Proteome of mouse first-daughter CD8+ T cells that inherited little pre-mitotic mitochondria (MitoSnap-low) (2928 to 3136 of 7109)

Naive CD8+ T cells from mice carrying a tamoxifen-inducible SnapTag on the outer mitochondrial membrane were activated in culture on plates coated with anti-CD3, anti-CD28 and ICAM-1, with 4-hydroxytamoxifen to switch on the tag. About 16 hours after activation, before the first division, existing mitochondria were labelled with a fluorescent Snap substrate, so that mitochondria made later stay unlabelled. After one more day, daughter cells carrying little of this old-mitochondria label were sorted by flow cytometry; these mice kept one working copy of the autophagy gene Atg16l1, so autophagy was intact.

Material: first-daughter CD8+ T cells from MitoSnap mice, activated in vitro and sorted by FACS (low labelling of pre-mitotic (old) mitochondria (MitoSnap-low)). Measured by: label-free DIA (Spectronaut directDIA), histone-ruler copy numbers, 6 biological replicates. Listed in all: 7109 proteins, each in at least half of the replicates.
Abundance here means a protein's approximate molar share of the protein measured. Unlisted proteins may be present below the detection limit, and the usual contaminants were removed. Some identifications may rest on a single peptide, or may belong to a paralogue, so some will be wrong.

2928. Nemf, Ribosome quality control complex subunit NEMF [15 ppm]
2929. Ly9, T-lymphocyte surface antigen Ly-9 [15 ppm]
2930. Prkrip1, PRKR-interacting protein 1 [15 ppm]
2931. Keap1, Kelch-like ECH-associated protein 1 [15 ppm]
2932. Paox, Peroxisomal N(1)-acetyl-spermine/spermidine oxidase [15 ppm]
2933. Stx8, Syntaxin-8 [15 ppm]
2934. Rcn1, Reticulocalbin-1 [15 ppm]
2935. Ripor2, Rho family-interacting cell polarization regulator 2 [15 ppm]
2936. rp9, Retinitis pigmentosa 9 protein homolog [15 ppm]
2937. Mrpl1, Large ribosomal subunit protein uL1m [15 ppm]
2938. Aldh1b1, Aldehyde dehydrogenase X, mitochondrial [15 ppm]
2939. Cog1, Conserved oligomeric Golgi complex subunit 1 [15 ppm]
2940. Q9CRC3, UPF0235 protein C15orf40 homolog [15 ppm]
2941. Tstd3, Thiosulfate sulfurtransferase/rhodanese-like domain-containing protein 3 [15 ppm]
2942. Nudt16, U8 snoRNA-decapping enzyme [15 ppm]
2943. Ints4, Integrator complex subunit 4 [15 ppm]
2944. Gsk3a, Glycogen synthase kinase-3 alpha [15 ppm]
2945. Tnfrsf18, Tumor necrosis factor receptor superfamily member 18 [15 ppm]
2946. Slc25a1, Tricarboxylate transport protein, mitochondrial [15 ppm]
2947. Slc25a17, Peroxisomal membrane protein PMP34 [15 ppm]
2948. Arfgap1, ADP-ribosylation factor GTPase-activating protein 1 [15 ppm]
2949. Rex1bd, Required for excision 1-B domain-containing protein [15 ppm]
2950. Birc5, Baculoviral IAP repeat-containing protein 5 [15 ppm]
2951. Vamp4, Vesicle-associated membrane protein 4 [15 ppm]
2952. Tmed4, Transmembrane emp24 domain-containing protein 4 [15 ppm]
2953. Coasy, Bifunctional coenzyme A synthase [15 ppm]
2954. Sfr1, Swi5-dependent recombination DNA repair protein 1 homolog [15 ppm]
2955. Ube2g2, Ubiquitin-conjugating enzyme E2 G2 [15 ppm]
2956. Pdxp, Chronophin [14 ppm]
2957. Tacc3, Transforming acidic coiled-coil-containing protein 3 [14 ppm]
2958. Cmc2, COX assembly mitochondrial protein 2 homolog [14 ppm]
2959. H2ac21, Histone H2A type 2-B [14 ppm]
2960. Mrpl57, Large ribosomal subunit protein mL63 [14 ppm]
2961. Tspan31, Tetraspanin-31 [14 ppm]
2962. Tmem209, Transmembrane protein 209 [14 ppm]
2963. Ppp1r10, Serine/threonine-protein phosphatase 1 regulatory subunit 10 [14 ppm]
2964. Ppp3cb, Serine/threonine-protein phosphatase 2B catalytic subunit beta isoform [14 ppm]
2965. Timeless, Protein timeless homolog [14 ppm]
2966. Cdkn2aip, CDKN2A-interacting protein [14 ppm]
2967. Nelfcd, Negative elongation factor D [14 ppm]
2968. Ptpn7, Tyrosine-protein phosphatase non-receptor type 7 [14 ppm]
2969. Wtap, Pre-mRNA-splicing regulator WTAP [14 ppm]
2970. Pttg1ip, Pituitary tumor-transforming gene 1 protein-interacting protein [14 ppm]
2971. Nedd4, E3 ubiquitin-protein ligase NEDD4 [14 ppm]
2972. Morf4l2, Mortality factor 4-like protein 2 [14 ppm]
2973. Pik3cg, Phosphatidylinositol 4,5-bisphosphate 3-kinase catalytic subunit gamma isoform [14 ppm]
2974. Acbd3, Golgi resident protein GCP60 [14 ppm]
2975. Psap, Prosaposin [14 ppm]
2976. Galnt1, Polypeptide N-acetylgalactosaminyltransferase 1 [14 ppm]
2977. Cnot10, CCR4-NOT transcription complex subunit 10 [14 ppm]
2978. Elf1, ETS-related transcription factor Elf-1 [14 ppm]
2979. Sirt2, NAD-dependent protein deacetylase sirtuin-2 [14 ppm]
2980. Ppm1f, Protein phosphatase 1F [14 ppm]
2981. Cyfip1, Cytoplasmic FMR1-interacting protein 1 [14 ppm]
2982. Mettl2, tRNA N(3)-cytidine methyltransferase METTL2 [14 ppm]
2983. Praf2, PRA1 family protein 2 [14 ppm]
2984. Mrps24, Small ribosomal subunit protein uS3m [14 ppm]
2985. Taco1, Translational activator of cytochrome c oxidase 1 [14 ppm]
2986. Aldh16a1, Aldehyde dehydrogenase family 16 member A1 [14 ppm]
2987. Pef1, Peflin [14 ppm]
2988. Thoc7, THO complex subunit 7 homolog [14 ppm]
2989. Stx18, Syntaxin-18 [14 ppm]
2990. Baz1a, Bromodomain adjacent to zinc finger domain protein 1A [14 ppm]
2991. Ap1g2, AP-1 complex subunit gamma-like 2 [14 ppm]
2992. Med17, Mediator of RNA polymerase II transcription subunit 17 [14 ppm]
2993. Rbm26, RNA-binding protein 26 [14 ppm]
2994. Cdc16, Cell division cycle protein 16 homolog [14 ppm]
2995. Man2a1, Alpha-mannosidase 2 [14 ppm]
2996. Chaf1a, Chromatin assembly factor 1 subunit A [14 ppm]
2997. Ankfy1, Rabankyrin-5 [14 ppm]
2998. Grk6, G protein-coupled receptor kinase 6 [14 ppm]
2999. Cirbp, Cold-inducible RNA-binding protein [14 ppm]
3000. Dock11, Dedicator of cytokinesis protein 11 [14 ppm]
3001. Wdr33, pre-mRNA 3' end processing protein WDR33 [14 ppm]
3002. Ahsa2, Activator of 90 kDa heat shock protein ATPase homolog 2 [14 ppm]
3003. Prrc2a, Protein PRRC2A [14 ppm]
3004. Hsd17b8, (3R)-3-hydroxyacyl-CoA dehydrogenase [14 ppm]
3005. Tbpl1, TATA box-binding protein-like 1 [14 ppm]
3006. Abi3, ABI gene family member 3 [14 ppm]
3007. Ube2h, Ubiquitin-conjugating enzyme E2 H [14 ppm]
3008. Eif4enif1, Eukaryotic translation initiation factor 4E transporter [14 ppm]
3009. Pcbd2, Pterin-4-alpha-carbinolamine dehydratase 2 [14 ppm]
3010. Uqcr11, Cytochrome b-c1 complex subunit 10 [14 ppm]
3011. Fam114a2, Protein FAM114A2 [14 ppm]
3012. Cyp20a1, Cytochrome P450 20A1 [14 ppm]
3013. Hbs1l, HBS1-like protein [14 ppm]
3014. Lrch3, DISP complex protein LRCH3 [14 ppm]
3015. Arid1a, AT-rich interactive domain-containing protein 1A [14 ppm]
3016. Vps26c, Vacuolar protein sorting-associated protein 26C [14 ppm]
3017. Pygm, Glycogen phosphorylase, muscle form [14 ppm]
3018. Chkb, Choline/ethanolamine kinase [14 ppm]
3019. Mrpl28, Large ribosomal subunit protein bL28m [14 ppm]
3020. Msi2, RNA-binding protein Musashi homolog 2 [14 ppm]
3021. Gng2, Guanine nucleotide-binding protein G(I)/G(S)/G(O) subunit gamma-2 [14 ppm]
3022. Parp3, Protein mono-ADP-ribosyltransferase PARP3 [14 ppm]
3023. Ppp4r3b, Serine/threonine-protein phosphatase 4 regulatory subunit 3B [14 ppm]
3024. Wdr70, WD repeat-containing protein 70 [14 ppm]
3025. Ercc6l, DNA excision repair protein ERCC-6-like [14 ppm]
3026. Ctcf, Transcriptional repressor CTCF [14 ppm]
3027. Taf10, Transcription initiation factor TFIID subunit 10 [14 ppm]
3028. Slc25a22, Mitochondrial glutamate carrier 1 [14 ppm]
3029. Trim25, E3 ubiquitin/ISG15 ligase TRIM25 [14 ppm]
3030. Kat7, Histone acetyltransferase KAT7 [14 ppm]
3031. Gmip, GEM-interacting protein [14 ppm]
3032. Ahcyl1, S-adenosylhomocysteine hydrolase-like protein 1 [14 ppm]
3033. Gnl3l, Guanine nucleotide-binding protein-like 3-like protein [14 ppm]
3034. Kbtbd11, Kelch repeat and BTB domain-containing protein 11 [14 ppm]
3035. Clybl, Citramalyl-CoA lyase, mitochondrial [14 ppm]
3036. Usp9x, Ubiquitin carboxyl-terminal hydrolase 9X [14 ppm]
3037. Naa30, N-alpha-acetyltransferase 30 [14 ppm]
3038. Tubgcp3, Gamma-tubulin complex component 3 [14 ppm]
3039. Hectd1, E3 ubiquitin-protein ligase HECTD1 [14 ppm]
3040. Ikbkb, Inhibitor of nuclear factor kappa-B kinase subunit beta [14 ppm]
3041. Gtf3c5, General transcription factor 3C polypeptide 5 [14 ppm]
3042. Mob2, MOB kinase activator 2 [14 ppm]
3043. Tomm7, Mitochondrial import receptor subunit TOM7 homolog [14 ppm]
3044. Comp, Cartilage oligomeric matrix protein [14 ppm]
3045. Ptp4a2, Protein tyrosine phosphatase type IVA 2 [14 ppm]
3046. Ap3b1, AP-3 complex subunit beta-1 [14 ppm]
3047. Mmtag2, Multiple myeloma tumor-associated protein 2 homolog [14 ppm]
3048. Ttc33, Tetratricopeptide repeat protein 33 [14 ppm]
3049. Aim2, Interferon-inducible protein AIM2 [14 ppm]
3050. Lrpap1, Alpha-2-macroglobulin receptor-associated protein [14 ppm]
3051. Itm2b, Integral membrane protein 2B [14 ppm]
3052. Sirt7, NAD-dependent protein deacetylase sirtuin-7 [13 ppm]
3053. Pdpk1, 3-phosphoinositide-dependent protein kinase 1 [13 ppm]
3054. Rnf20, E3 ubiquitin-protein ligase BRE1A [13 ppm]
3055. Epb41l2, Band 4.1-like protein 2 [13 ppm]
3056. Yif1b, Protein YIF1B [13 ppm]
3057. Xpo4, Exportin-4 [13 ppm]
3058. Gigyf2, GRB10-interacting GYF protein 2 [13 ppm]
3059. Gss, Glutathione synthetase [13 ppm]
3060. Tor1a, Torsin-1A [13 ppm]
3061. Med27, Mediator of RNA polymerase II transcription subunit 27 [13 ppm]
3062. Vwa5a, von Willebrand factor A domain-containing protein 5A [13 ppm]
3063. Mrrf, Ribosome-recycling factor, mitochondrial [13 ppm]
3064. Cox20, Cytochrome c oxidase assembly protein COX20, mitochondrial [13 ppm]
3065. Ctsa, Lysosomal protective protein [13 ppm]
3066. Galk2, N-acetylgalactosamine kinase [13 ppm]
3067. Vac14, Protein VAC14 homolog [13 ppm]
3068. Sh3glb2, Endophilin-B2 [13 ppm]
3069. Pdlim5, PDZ and LIM domain protein 5 [13 ppm]
3070. Ncapd3, Condensin-2 complex subunit D3 [13 ppm]
3071. Dctn6, Dynactin subunit 6 [13 ppm]
3072. Coa3, Cytochrome c oxidase assembly factor 3 homolog, mitochondrial [13 ppm, detected in 5 of 6]
3073. Ubr5, E3 ubiquitin-protein ligase UBR5 [13 ppm]
3074. Pnpo, Pyridoxine-5'-phosphate oxidase [13 ppm]
3075. Riok1, Serine/threonine-protein kinase RIO1 [13 ppm]
3076. Hexb, Beta-hexosaminidase subunit beta [13 ppm]
3077. Lig3, DNA ligase 3 [13 ppm]
3078. Hars2, Histidine--tRNA ligase, mitochondrial [13 ppm]
3079. Rtf2, Replication termination factor 2 [13 ppm]
3080. Glul, Glutamine synthetase [13 ppm]
3081. Ccdc9, Coiled-coil domain-containing protein 9 [13 ppm]
3082. Prkca, Protein kinase C alpha type [13 ppm]
3083. Thg1l, Probable tRNA(His) guanylyltransferase [13 ppm]
3084. Mpi, Mannose-6-phosphate isomerase [13 ppm]
3085. Prorsd1, Prolyl-tRNA synthetase associated domain-containing protein 1 [13 ppm]
3086. Itgb1, Integrin beta-1 [13 ppm]
3087. Pik3cd, Phosphatidylinositol 4,5-bisphosphate 3-kinase catalytic subunit delta isoform [13 ppm]
3088. Rftn1, Raftlin [13 ppm]
3089. Zwint, Outer kinetochore KNL1 complex subunit ZWINT [13 ppm]
3090. Mrpl53, Large ribosomal subunit protein mL53 [13 ppm]
3091. Ptcd2, Pentatricopeptide repeat-containing protein 2, mitochondrial [13 ppm]
3092. Trappc2l, Trafficking protein particle complex subunit 2-like protein [13 ppm]
3093. Anapc5, Anaphase-promoting complex subunit 5 [13 ppm]
3094. Tma16, Translation machinery-associated protein 16 [13 ppm]
3095. Nt5dc1, 5'-nucleotidase domain-containing protein 1 [13 ppm]
3096. Wipi2, WD repeat domain phosphoinositide-interacting protein 2 [13 ppm]
3097. Bcl7c, B-cell CLL/lymphoma 7 protein family member C [13 ppm]
3098. Eml2, Echinoderm microtubule-associated protein-like 2 [13 ppm]
3099. Prkcd, Protein kinase C delta type [13 ppm]
3100. Commd10, COMM domain-containing protein 10 [13 ppm]
3101. Clasp2, CLIP-associating protein 2 [13 ppm]
3102. Pgs1, CDP-diacylglycerol--glycerol-3-phosphate 3-phosphatidyltransferase, mitochondrial [13 ppm]
3103. Elovl5, Very long chain fatty acid elongase 5 [13 ppm]
3104. Pkn1, Serine/threonine-protein kinase N1 [13 ppm]
3105. Lactb, Serine beta-lactamase-like protein LACTB, mitochondrial [13 ppm]
3106. Rad51, DNA repair protein RAD51 homolog 1 [13 ppm]
3107. Brd4, Bromodomain-containing protein 4 [13 ppm]
3108. Commd9, COMM domain-containing protein 9 [13 ppm]
3109. Pomp, Proteasome maturation protein [13 ppm]
3110. Ints10, Integrator complex subunit 10 [13 ppm]
3111. Pdk1, [Pyruvate dehydrogenase (acetyl-transferring)] kinase isozyme 1, mitochondrial [13 ppm]
3112. Runx2, Runt-related transcription factor 2 [13 ppm]
3113. Lpcat3, Lysophospholipid acyltransferase 5 [13 ppm]
3114. Polb, DNA polymerase beta [13 ppm]
3115. Ppig, Peptidyl-prolyl cis-trans isomerase G [13 ppm]
3116. Tmem160, Transmembrane protein 160 [13 ppm]
3117. Lsm5, U6 snRNA-associated Sm-like protein LSm5 [13 ppm]
3118. Il2rg, Cytokine receptor common subunit gamma [13 ppm]
3119. Naa35, N-alpha-acetyltransferase 35, NatC auxiliary subunit [13 ppm]
3120. Ccnk, Cyclin-K [13 ppm]
3121. Huwe1, E3 ubiquitin-protein ligase HUWE1 [13 ppm]
3122. Cnot11, CCR4-NOT transcription complex subunit 11 [13 ppm]
3123. Pbk, Lymphokine-activated killer T-cell-originated protein kinase [13 ppm]
3124. Tmem11, Transmembrane protein 11, mitochondrial [13 ppm]
3125. Gne, Bifunctional UDP-N-acetylglucosamine 2-epimerase/N-acetylmannosamine kinase [13 ppm]
3126. Znf830, Zinc finger protein 830 [13 ppm]
3127. Sec62, Translocation protein SEC62 [13 ppm]
3128. Fam53c, Protein FAM53C [13 ppm, detected in 5 of 6]
3129. Vps33b, Vacuolar protein sorting-associated protein 33B [13 ppm]
3130. Slc7a6os, Probable RNA polymerase II nuclear localization protein SLC7A6OS [13 ppm]
3131. Elp4, Elongator complex protein 4 [13 ppm]
3132. Ltv1, Protein LTV1 homolog [13 ppm]
3133. Ephx1, Epoxide hydrolase 1 [13 ppm]
3134. Ino80c, INO80 complex subunit C [13 ppm]
3135. IntS13, Integrator complex subunit 13 [13 ppm]
3136. Ttc4, Tetratricopeptide repeat protein 4 [13 ppm]